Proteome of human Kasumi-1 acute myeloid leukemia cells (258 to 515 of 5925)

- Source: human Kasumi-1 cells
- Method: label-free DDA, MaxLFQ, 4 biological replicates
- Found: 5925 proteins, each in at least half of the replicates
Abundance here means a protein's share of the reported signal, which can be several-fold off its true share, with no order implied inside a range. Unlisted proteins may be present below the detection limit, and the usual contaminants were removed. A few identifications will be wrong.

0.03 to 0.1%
{"gene name": "AARS1", "protein name": "Alanine--tRNA ligase, cytoplasmic"}
{"gene name": "ABCE1", "protein name": "ATP-binding cassette sub-family E member 1"}
{"gene name": "ACIN1", "protein name": "Apoptotic chromatin condensation inducer 1"}
{"gene name": "ACO2", "protein name": "Aconitate hydratase, mitochondrial"}
{"gene name": "ACTN1", "protein name": "Alpha-actinin-1"}
{"gene name": "ACTR3", "protein name": "Actin-related protein 3"}
{"gene name": "ADAR", "protein name": "Double-stranded RNA-specific adenosine deaminase"}
{"gene name": "ADH5", "protein name": "Alcohol dehydrogenase class-3"}
{"gene name": "ADK", "protein name": "Adenosine kinase"}
{"gene name": "ADSL", "protein name": "Adenylosuccinate lyase"}
{"gene name": "AHSA1", "protein name": "Activator of 90 kDa heat shock protein ATPase homolog 1"}
{"gene name": "AK2", "protein name": "Adenylate kinase 2, mitochondrial"}
{"gene name": "ALYREF", "protein name": "THO complex subunit 4"}
{"gene name": "APRT", "protein name": "Adenine phosphoribosyltransferase"}
{"gene name": "ARF1", "protein name": "ADP-ribosylation factor 1"}
{"gene name": "ARPC1B", "protein name": "Actin-related protein 2/3 complex subunit 1B"}
{"gene name": "ATAD3A", "protein name": "ATPase family AAA domain-containing protein 3A"}
{"gene name": "ATIC", "protein name": "Bifunctional purine biosynthesis protein ATIC"}
{"gene name": "ATP2A2", "protein name": "Sarcoplasmic/endoplasmic reticulum calcium ATPase 2"}
{"gene name": "ATP5F1C", "protein name": "ATP synthase F(1) complex subunit gamma, mitochondrial"}
{"gene name": "ATP5PB", "protein name": "ATP synthase peripheral stalk subunit b, mitochondrial"}
{"gene name": "ATP5PD", "protein name": "ATP synthase peripheral stalk subunit d, mitochondrial"}
{"gene name": "ATP5PO", "protein name": "ATP synthase peripheral stalk subunit OSCP, mitochondrial"}
{"gene name": "BANF1", "protein name": "Barrier-to-autointegration factor"}
{"gene name": "BCLAF1", "protein name": "Bcl-2-associated transcription factor 1"}
{"gene name": "BSG", "protein name": "Basigin"}
{"gene name": "BZW2", "protein name": "eIF5-mimic protein 1"}
{"gene name": "C1QBP", "protein name": "Complement component 1 Q subcomponent-binding protein, mitochondrial"}
{"gene name": "CACYBP", "protein name": "Calcyclin-binding protein"}
{"gene name": "CALM1", "protein name": "Calmodulin"}
{"gene name": "CAND1", "protein name": "Cullin-associated NEDD8-dissociated protein 1"}
{"gene name": "CAPZA1", "protein name": "F-actin-capping protein subunit alpha-1"}
{"gene name": "CBX3", "protein name": "Chromobox protein homolog 3"}
{"gene name": "CCAR2", "protein name": "Cell cycle and apoptosis regulator protein 2"}
{"gene name": "CD34", "protein name": "Hematopoietic progenitor cell antigen CD34"}
{"gene name": "CD44", "protein name": "CD44 antigen"}
{"gene name": "CDC42", "protein name": "Cell division control protein 42 homolog"}
{"gene name": "CDK1", "protein name": "Cyclin-dependent kinase 1"}
{"gene name": "CLIC1", "protein name": "Chloride intracellular channel protein 1"}
{"gene name": "CNBP", "protein name": "CCHC-type zinc finger nucleic acid binding protein"}
{"gene name": "COPA", "protein name": "Coatomer subunit alpha"}
{"gene name": "COPB1", "protein name": "Coatomer subunit beta"}
{"gene name": "COPG1", "protein name": "Coatomer subunit gamma-1"}
{"gene name": "COTL1", "protein name": "Coactosin-like protein"}
{"gene name": "COX4I1", "protein name": "Cytochrome c oxidase subunit 4 isoform 1, mitochondrial"}
{"gene name": "CS", "protein name": "Citrate synthase, mitochondrial"}
{"gene name": "DCXR", "protein name": "L-xylulose reductase"}
{"gene name": "DDOST", "protein name": "Dolichyl-diphosphooligosaccharide--protein glycosyltransferase 48 kDa subunit"}
{"gene name": "DDX1", "protein name": "ATP-dependent RNA helicase DDX1"}
{"gene name": "DDX3X", "protein name": "ATP-dependent RNA helicase DDX3X"}
{"gene name": "DHX15", "protein name": "ATP-dependent RNA helicase DHX15"}
{"gene name": "DKC1", "protein name": "H/ACA ribonucleoprotein complex subunit DKC1"}
{"gene name": "DNAJA1", "protein name": "DnaJ homolog subfamily A member 1"}
{"gene name": "DOCK2", "protein name": "Dedicator of cytokinesis protein 2"}
{"gene name": "DUT", "protein name": "Deoxyuridine 5'-triphosphate nucleotidohydrolase, mitochondrial"}
{"gene name": "ECHS1", "protein name": "Enoyl-CoA hydratase, mitochondrial"}
{"gene name": "EEF1B2", "protein name": "Elongation factor 1-beta"}
{"gene name": "EFTUD2", "protein name": "116 kDa U5 small nuclear ribonucleoprotein component"}
{"gene name": "EIF2S3/EIF2S3B", "protein name": "Eukaryotic translation initiation factor 2 subunit 3"}
{"gene name": "EIF3B", "protein name": "Eukaryotic translation initiation factor 3 subunit B"}
{"gene name": "EIF3E", "protein name": "Eukaryotic translation initiation factor 3 subunit E"}
{"gene name": "EIF3F", "protein name": "Eukaryotic translation initiation factor 3 subunit F"}
{"gene name": "EIF3I", "protein name": "Eukaryotic translation initiation factor 3 subunit I"}
{"gene name": "EIF3L", "protein name": "Eukaryotic translation initiation factor 3 subunit L"}
{"gene name": "EIF4A3", "protein name": "Eukaryotic initiation factor 4A-III"}
{"gene name": "EIF4B", "protein name": "Eukaryotic translation initiation factor 4B"}
{"gene name": "EIF4G1", "protein name": "Eukaryotic translation initiation factor 4 gamma 1"}
{"gene name": "EIF5B", "protein name": "Eukaryotic translation initiation factor 5B"}
{"gene name": "ELAVL1", "protein name": "ELAV-like protein 1"}
{"gene name": "ERH", "protein name": "Enhancer of rudimentary homolog"}
{"gene name": "ERP29", "protein name": "Endoplasmic reticulum resident protein 29"}
{"gene name": "ESD", "protein name": "S-formylglutathione hydrolase"}
{"gene name": "ESYT1", "protein name": "Extended synaptotagmin-1"}
{"gene name": "ETHE1", "protein name": "Persulfide dioxygenase ETHE1, mitochondrial"}
{"gene name": "EZR", "protein name": "Ezrin"}
{"gene name": "FEN1", "protein name": "Flap endonuclease 1"}
{"gene name": "FERMT3", "protein name": "Fermitin family homolog 3"}
{"gene name": "FH", "protein name": "Fumarate hydratase, mitochondrial"}
{"gene name": "FLNB", "protein name": "Filamin-B"}
{"gene name": "FMC1/LUC7L2", "protein name": "Protein FMC1 homolog"}
{"gene name": "FN1", "protein name": "Fibronectin"}
{"gene name": "FUBP1", "protein name": "Far upstream element-binding protein 1"}
{"gene name": "FUS", "protein name": "RNA-binding protein FUS"}
{"gene name": "G3BP1", "protein name": "Ras GTPase-activating protein-binding protein 1"}
{"gene name": "GARS1", "protein name": "Glycine--tRNA ligase"}
{"gene name": "GATD3", "protein name": "Glutamine amidotransferase-like class 1 domain-containing protein 3, mitochondrial"}
{"gene name": "GBE1", "protein name": "1,4-alpha-glucan-branching enzyme"}
{"gene name": "GMPS", "protein name": "GMP synthase [glutamine-hydrolyzing]"}
{"gene name": "GNAI2", "protein name": "Guanine nucleotide-binding protein G(i) subunit alpha-2"}
{"gene name": "GNB1", "protein name": "Guanine nucleotide-binding protein G(I)/G(S)/G(T) subunit beta-1"}
{"gene name": "GOT2", "protein name": "Aspartate aminotransferase, mitochondrial"}
{"gene name": "GSTM3", "protein name": "Glutathione S-transferase Mu 3"}
{"gene name": "GTF2I", "protein name": "General transcription factor II-I"}
{"gene name": "H2AZ2/H2AZ1", "protein name": "Histone H2A.V"}
{"gene name": "H3-7", "protein name": "Histone H3-7"}
{"gene name": "HADH", "protein name": "Hydroxyacyl-coenzyme A dehydrogenase, mitochondrial"}
{"gene name": "HADHB", "protein name": "Trifunctional enzyme subunit beta, mitochondrial"}
{"gene name": "HDGF", "protein name": "Hepatoma-derived growth factor"}
{"gene name": "HINT1", "protein name": "Adenosine 5'-monophosphoramidase HINT1"}
{"gene name": "HK2", "protein name": "Hexokinase-2"}
{"gene name": "HMGA1", "protein name": "High mobility group protein HMG-I/HMG-Y"}
{"gene name": "HMGN3", "protein name": "High mobility group nucleosome-binding domain-containing protein 3"}
{"gene name": "HNRNPAB", "protein name": "Heterogeneous nuclear ribonucleoprotein A/B"}
{"gene name": "HNRNPDL", "protein name": "Heterogeneous nuclear ribonucleoprotein D-like"}
{"gene name": "HNRNPH3", "protein name": "Heterogeneous nuclear ribonucleoprotein H3"}
{"gene name": "HNRNPUL2", "protein name": "Heterogeneous nuclear ribonucleoprotein U-like protein 2"}
{"gene name": "HP1BP3", "protein name": "Heterochromatin protein 1-binding protein 3"}
{"gene name": "HSD17B10", "protein name": "3-hydroxyacyl-CoA dehydrogenase type-2"}
{"gene name": "HSPA6", "protein name": "Heat shock 70 kDa protein 6"}
{"gene name": "HSPH1", "protein name": "Heat shock protein 105 kDa"}
{"gene name": "ILF2", "protein name": "Interleukin enhancer-binding factor 2"}
{"gene name": "IPO4", "protein name": "Importin-4"}
{"gene name": "IPO7", "protein name": "Importin-7"}
{"gene name": "ITGB1", "protein name": "Integrin beta-1"}
{"gene name": "KARS1", "protein name": "Lysine--tRNA ligase"}
{"gene name": "KHDRBS1", "protein name": "KH domain-containing, RNA-binding, signal transduction-associated protein 1"}
{"gene name": "KIF5B", "protein name": "Kinesin-1 heavy chain"}
{"gene name": "KTN1", "protein name": "Kinectin"}
{"gene name": "LAP3", "protein name": "Cytosol aminopeptidase"}
{"gene name": "LARS1", "protein name": "Leucine--tRNA ligase, cytoplasmic"}
{"gene name": "LMAN1", "protein name": "Protein ERGIC-53"}
{"gene name": "LONP1", "protein name": "Lon protease homolog, mitochondrial"}
{"gene name": "LRRC59", "protein name": "Leucine-rich repeat-containing protein 59"}
{"gene name": "LTA4H", "protein name": "Leukotriene A-4 hydrolase"}
{"gene name": "MACF1", "protein name": "Microtubule actin crosslinking factor 1"}
{"gene name": "MAP4", "protein name": "Microtubule-associated protein"}
{"gene name": "MARS1", "protein name": "Methionine--tRNA ligase, cytoplasmic"}
{"gene name": "MAT2A", "protein name": "S-adenosylmethionine synthase isoform type-2"}
{"gene name": "MDH1", "protein name": "Malate dehydrogenase, cytoplasmic"}
{"gene name": "MKI67", "protein name": "Proliferation marker protein Ki-67"}
{"gene name": "MYBBP1A", "protein name": "Myb-binding protein 1A"}
{"gene name": "MYL6", "protein name": "Myosin light polypeptide 6"}
{"gene name": "MYO18A", "protein name": "Unconventional myosin-XVIIIa"}
{"gene name": "MYO1G", "protein name": "Unconventional myosin-Ig"}
{"gene name": "NAA15", "protein name": "N-alpha-acetyltransferase 15, NatA auxiliary subunit"}
{"gene name": "NAT10", "protein name": "RNA cytidine acetyltransferase"}
{"gene name": "NHERF1", "protein name": "Na(+)/H(+) exchange regulatory cofactor NHE-RF1"}
{"gene name": "NOLC1", "protein name": "Nucleolar and coiled-body phosphoprotein 1"}
{"gene name": "NOP56", "protein name": "Nucleolar protein 56"}
{"gene name": "NOP58", "protein name": "Nucleolar protein 58"}
{"gene name": "NPEPPS", "protein name": "Puromycin-sensitive aminopeptidase"}
{"gene name": "NUDC", "protein name": "Nuclear migration protein nudC"}
{"gene name": "NUTF2", "protein name": "Nuclear transport factor 2"}
{"gene name": "PCBP2", "protein name": "Poly(rC)-binding protein 2"}
{"gene name": "PDCD11", "protein name": "Protein RRP5 homolog"}
{"gene name": "PDCD4", "protein name": "Programmed cell death protein 4"}
{"gene name": "PDCD6IP", "protein name": "Programmed cell death 6-interacting protein"}
{"gene name": "PFKL", "protein name": "ATP-dependent 6-phosphofructokinase, liver type"}
{"gene name": "PFKP", "protein name": "ATP-dependent 6-phosphofructokinase, platelet type"}
{"gene name": "PGM2", "protein name": "Phosphopentomutase"}
{"gene name": "PITRM1", "protein name": "Presequence protease, mitochondrial"}
{"gene name": "PLIN3", "protein name": "Perilipin-3"}
{"gene name": "PPA2", "protein name": "Inorganic pyrophosphatase 2, mitochondrial"}
{"gene name": "PPP1CA", "protein name": "Serine/threonine-protein phosphatase PP1-alpha catalytic subunit"}
{"gene name": "PRDX4", "protein name": "Peroxiredoxin-4"}
{"gene name": "PRDX5", "protein name": "Peroxiredoxin-5, mitochondrial"}
{"gene name": "PRPF19", "protein name": "Pre-mRNA-processing factor 19"}
{"gene name": "PSAP", "protein name": "Prosaposin"}
{"gene name": "PSMA5", "protein name": "Proteasome subunit alpha type-5"}
{"gene name": "PSMD11", "protein name": "26S proteasome non-ATPase regulatory subunit 11"}
{"gene name": "PSMD13", "protein name": "26S proteasome non-ATPase regulatory subunit 13"}
{"gene name": "PSMD2", "protein name": "26S proteasome non-ATPase regulatory subunit 2"}
{"gene name": "PSMD3", "protein name": "26S proteasome non-ATPase regulatory subunit 3"}
{"gene name": "PSMD7", "protein name": "26S proteasome non-ATPase regulatory subunit 7"}
{"gene name": "PSME1", "protein name": "Proteasome activator complex subunit 1"}
{"gene name": "QARS1", "protein name": "Glutamine--tRNA ligase"}
{"gene name": "RAB11A", "protein name": "Ras-related protein Rab-11A"}
{"gene name": "RAB7A", "protein name": "Ras-related protein Rab-7a"}
{"gene name": "RAC2", "protein name": "Ras-related C3 botulinum toxin substrate 2"}
{"gene name": "RALY", "protein name": "RNA-binding protein Raly"}
{"gene name": "RANBP1", "protein name": "Ran-specific GTPase-activating protein"}
{"gene name": "RANGAP1", "protein name": "Ran GTPase-activating protein 1"}
{"gene name": "RARS1", "protein name": "Arginine--tRNA ligase, cytoplasmic"}
{"gene name": "RBBP7", "protein name": "Histone-binding protein RBBP7"}
{"gene name": "RCC2", "protein name": "Protein RCC2"}
{"gene name": "RHOA", "protein name": "Transforming protein RhoA"}
{"gene name": "RNH1", "protein name": "Ribonuclease inhibitor"}
{"gene name": "RPL10", "protein name": "Large ribosomal subunit protein uL16"}
{"gene name": "RPL13A", "protein name": "Large ribosomal subunit protein uL13"}
{"gene name": "RPL14", "protein name": "Large ribosomal subunit protein eL14"}
{"gene name": "RPL18A", "protein name": "Large ribosomal subunit protein eL20"}
{"gene name": "RPL19", "protein name": "Large ribosomal subunit protein eL19"}
{"gene name": "RPL21", "protein name": "Large ribosomal subunit protein eL21"}
{"gene name": "RPL23", "protein name": "Large ribosomal subunit protein uL14"}
{"gene name": "RPL23A", "protein name": "Large ribosomal subunit protein uL23"}
{"gene name": "RPL24", "protein name": "Large ribosomal subunit protein eL24"}
{"gene name": "RPL27", "protein name": "Large ribosomal subunit protein eL27"}
{"gene name": "RPL27A", "protein name": "Large ribosomal subunit protein uL15"}
{"gene name": "RPL32", "protein name": "Large ribosomal subunit protein eL32"}
{"gene name": "RPL9", "protein name": "Large ribosomal subunit protein uL6"}
{"gene name": "RPS11", "protein name": "Small ribosomal subunit protein uS17"}
{"gene name": "RPS12", "protein name": "Small ribosomal subunit protein eS12"}
{"gene name": "RPS13", "protein name": "Small ribosomal subunit protein uS15"}
{"gene name": "RPS14", "protein name": "Small ribosomal subunit protein uS11"}
{"gene name": "RPS15", "protein name": "Small ribosomal subunit protein uS19"}
{"gene name": "RPS15A", "protein name": "Small ribosomal subunit protein uS8"}
{"gene name": "RPS16", "protein name": "Small ribosomal subunit protein uS9"}
{"gene name": "RPS17", "protein name": "Small ribosomal subunit protein eS17"}
{"gene name": "RPS18", "protein name": "Small ribosomal subunit protein uS13"}
{"gene name": "RPS20", "protein name": "Small ribosomal subunit protein uS10"}
{"gene name": "RPS21", "protein name": "Small ribosomal subunit protein eS21"}
{"gene name": "RPS23", "protein name": "Small ribosomal subunit protein uS12"}
{"gene name": "RPS25", "protein name": "Small ribosomal subunit protein eS25"}
{"gene name": "RPS27", "protein name": "Small ribosomal subunit protein eS27"}
{"gene name": "RPS6", "protein name": "Small ribosomal subunit protein eS6"}
{"gene name": "RPS8", "protein name": "Small ribosomal subunit protein eS8"}
{"gene name": "RRP12", "protein name": "RRP12-like protein"}
{"gene name": "RUVBL1", "protein name": "RuvB-like 1"}
{"gene name": "RUVBL2", "protein name": "RuvB-like 2"}
{"gene name": "S100A11", "protein name": "Protein S100-A11"}
{"gene name": "SDHA", "protein name": "Succinate dehydrogenase [ubiquinone] flavoprotein subunit, mitochondrial"}
{"gene name": "SF3A1", "protein name": "Splicing factor 3A subunit 1"}
{"gene name": "SF3B2", "protein name": "Splicing factor 3B subunit 2"}
{"gene name": "SF3B3", "protein name": "Splicing factor 3B subunit 3"}
{"gene name": "SLC25A3", "protein name": "Solute carrier family 25 member 3"}
{"gene name": "SMARCA5", "protein name": "SWI/SNF-related matrix-associated actin-dependent regulator of chromatin subfamily A member 5"}
{"gene name": "SMC1A", "protein name": "Structural maintenance of chromosomes protein 1A"}
{"gene name": "SNU13", "protein name": "NHP2-like protein 1"}
{"gene name": "SRRT", "protein name": "Serrate RNA effector molecule homolog"}
{"gene name": "SRSF3", "protein name": "Serine/arginine-rich splicing factor 3"}
{"gene name": "SRSF6", "protein name": "Serine/arginine-rich splicing factor 6"}
{"gene name": "SRSF7", "protein name": "Serine/arginine-rich splicing factor 7"}
{"gene name": "ST13/ST13P5", "protein name": "Hsc70-interacting protein"}
{"gene name": "STOM", "protein name": "Stomatin"}
{"gene name": "STRAP", "protein name": "Serine-threonine kinase receptor-associated protein"}
{"gene name": "SUMO2", "protein name": "Small ubiquitin-related modifier 2"}
{"gene name": "SUPT16H", "protein name": "FACT complex subunit SPT16"}
{"gene name": "TARS1", "protein name": "Threonine--tRNA ligase 1, cytoplasmic"}
{"gene name": "TFRC", "protein name": "Transferrin receptor protein 1"}
{"gene name": "THRAP3", "protein name": "Thyroid hormone receptor-associated protein 3"}
{"gene name": "TMPO", "protein name": "Lamina-associated polypeptide 2, isoform alpha"}
{"gene name": "TNPO1", "protein name": "Transportin-1"}
{"gene name": "TOMM70", "protein name": "Mitochondrial import receptor subunit TOM70"}
{"gene name": "TOP1", "protein name": "DNA topoisomerase 1"}
{"gene name": "TOP2B", "protein name": "DNA topoisomerase 2-beta"}
{"gene name": "TPR", "protein name": "Nucleoprotein TPR"}
{"gene name": "TPT1", "protein name": "Translationally-controlled tumor protein"}
{"gene name": "TRAP1", "protein name": "Heat shock protein 75 kDa, mitochondrial"}
{"gene name": "TTLL12", "protein name": "Tubulin--tyrosine ligase-like protein 12"}
{"gene name": "TXNDC5", "protein name": "Thioredoxin domain-containing protein 5"}
{"gene name": "U2AF2", "protein name": "Splicing factor U2AF 65 kDa subunit"}
{"gene name": "UBE2N", "protein name": "Ubiquitin-conjugating enzyme E2 N"}
{"gene name": "UBR4", "protein name": "E3 ubiquitin-protein ligase UBR4"}
{"gene name": "UGGT1", "protein name": "UDP-glucose:glycoprotein glucosyltransferase 1"}
{"gene name": "UPF1", "protein name": "Regulator of nonsense transcripts 1"}
{"gene name": "UQCRC1", "protein name": "Cytochrome b-c1 complex subunit 1, mitochondrial"}
{"gene name": "UQCRC2", "protein name": "Cytochrome b-c1 complex subunit 2, mitochondrial"}
{"gene name": "VAMP8", "protein name": "Vesicle-associated membrane protein 8"}
{"gene name": "VCL", "protein name": "Vinculin"}
{"gene name": "VDAC3", "protein name": "Non-selective voltage-gated ion channel VDAC3"}
{"gene name": "VPS35", "protein name": "Vacuolar protein sorting-associated protein 35"}
{"gene name": "WDR1", "protein name": "WD repeat-containing protein 1"}
{"gene name": "XPO1", "protein name": "Exportin-1"}
{"gene name": "YARS1", "protein name": "Tyrosine--tRNA ligase, cytoplasmic"}
{"gene name": "YBX1", "protein name": "Y-box-binding protein 1"}
{"gene name": "YWHAB", "protein name": "14-3-3 protein beta/alpha"}
{"gene name": "YWHAQ", "protein name": "14-3-3 protein theta"}
{"gene name": "ZYX", "protein name": "Zyxin"}